## Protein JSN1 (JSN1) in Saccharomyces cerevisiae

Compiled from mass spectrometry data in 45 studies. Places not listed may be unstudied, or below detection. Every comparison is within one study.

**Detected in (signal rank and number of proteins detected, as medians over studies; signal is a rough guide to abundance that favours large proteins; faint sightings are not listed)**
cultured cells	rank 2000 of 3800 (36 studies, middle half 1500 to 2300)

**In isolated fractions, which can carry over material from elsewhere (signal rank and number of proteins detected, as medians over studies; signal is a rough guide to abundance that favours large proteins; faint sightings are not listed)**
cultured cells, 6,000 g pellet	rank 1200 of 4000 (1 study)

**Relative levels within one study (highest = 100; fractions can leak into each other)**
fractions of cultured cells: 30 kDa filter retentate 100, 50 kDa filter retentate 72, 100 kDa filter retentate 41
fractions of cultured cells: 6,000 g pellet 100, 12,000 g pellet 84, 3,000 g pellet 78, 24,000 g pellet 68, down to 78,000 g pellet 41

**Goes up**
wild-type Saccharomyces cerevisiae cells grown in SCD medium; tunicamycin (4 h) vs untreated: 1.8x (n=4)
wild-type Saccharomyces cerevisiae cells grown in SCD medium; rpn4 deletion vs wild type, both untreated: 1.5x (n=4)
Saccharomyces cerevisiae cells; 42 °C for 60 min vs 25 °C, Hsf1-depleted Msn2/4-deleted cells: 2.4x (n=3)
Saccharomyces cerevisiae BY4741 cells; 2 h glycerol at 37°C vs glucose, wild type: 1.5x (n=4)
whole-cell homogenate of Saccharomyces cerevisiae (strain SSY122) cells grown in SCD medium; 8 mM DTT (2 h) vs untreated: 1.5x (n=3)
mitochondria isolated from Saccharomyces cerevisiae YPH499 cells; 37 °C vs 23 °C in wild type: 2.7x (n=4)

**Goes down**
Saccharomyces cerevisiae chemostat cultures at dilution rate 0.2 per hour; nitrogen limitation (C/N 50) vs carbon limitation: 1.5x (n=2)
Saccharomyces cerevisiae cells; UPF3 deletion vs wild type: 1.6x (n=4)
clarified lysate of Saccharomyces cerevisiae BY4742 cells from log-phase culture; desiccated and rehydrated soluble fraction vs total lysate: 1.5x (n=3)

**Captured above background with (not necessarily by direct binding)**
cobalt-affinity pull-downs from UV-irradiated Saccharomyces cerevisiae W303 cells; His-Hsc82 pull-down vs untagged strain pull-down: 2.1x (n=3)

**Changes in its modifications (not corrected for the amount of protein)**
S108 phosphorylation (P47135): Saccharomyces cerevisiae wild-type cells grown in synthetic dextrose complete medium; nitrogen starvation vs exponential growth, wild type: 1.7x lower (n=6)
S129 and/or T131 phosphorylation (P47135): Saccharomyces cerevisiae BY4741 cells; starvation vs exponential growth: 1.6x lower (n=2)
S146 phosphorylation (P47135): Saccharomyces cerevisiae BY4741 cells; starvation vs exponential growth: 23x higher (n=2)
S157 phosphorylation (P47135): Saccharomyces cerevisiae cells grown in SD medium; 8 days of starvation vs exponential growth, both untreated: 7.7x lower (n=3)
S157 phosphorylation (P47135): Saccharomyces cerevisiae BY4741 cells; starvation vs exponential growth: 3.7x lower (n=2)
S158 phosphorylation (P47135): Saccharomyces cerevisiae cells grown in SD medium; heat shock vs exponential growth, both untreated: 11x higher (n=3)
S160 phosphorylation (P47135): Saccharomyces cerevisiae cells grown in SD medium; 8 days of starvation vs exponential growth, both untreated: 6.1x lower (n=3)
S160 phosphorylation (P47135): Saccharomyces cerevisiae BY4741 cells; starvation vs exponential growth: 1.8x lower (n=2)
S278 phosphorylation (P47135): Saccharomyces cerevisiae cells grown in SD medium; heat shock vs exponential growth, both untreated: quantified only in exponential untreated (n=3)
S71 phosphorylation (P47135): Saccharomyces cerevisiae wild-type cells grown in synthetic dextrose complete medium; nitrogen starvation vs exponential growth, wild type: 8.5x higher (n=6)
S913 and/or S916 phosphorylation (P47135): Saccharomyces cerevisiae BY4741 cells; starvation vs exponential growth: quantified only in Exponential (n=2)
S951 phosphorylation (P47135): Saccharomyces cerevisiae wild-type cells grown in synthetic dextrose complete medium; nitrogen starvation vs exponential growth, wild type: 1.6x higher (n=6)
S951 phosphorylation (P47135): Saccharomyces cerevisiae BY4741 cells; starvation vs exponential growth: 2.5x lower (n=2)
S954 phosphorylation (P47135): Saccharomyces cerevisiae BY4741 cells; starvation vs exponential growth: 4.7x lower (n=2)
S957 phosphorylation (P47135): Saccharomyces cerevisiae BY4741 cells; starvation vs exponential growth: 3.3x lower (n=2)
T104 phosphorylation (P47135): Saccharomyces cerevisiae wild-type cells grown in synthetic dextrose complete medium; nitrogen starvation vs exponential growth, wild type: 1.9x lower (n=6)
T174 phosphorylation (P47135): Saccharomyces cerevisiae BY4741 cells; starvation vs exponential growth: 2.1x higher (n=2)
T62 phosphorylation (P47135): Saccharomyces cerevisiae cells grown in synthetic dextrose complete medium; rapamycin for 1 h vs untreated, in npr1 deletion cells: 2.2x lower (n=3)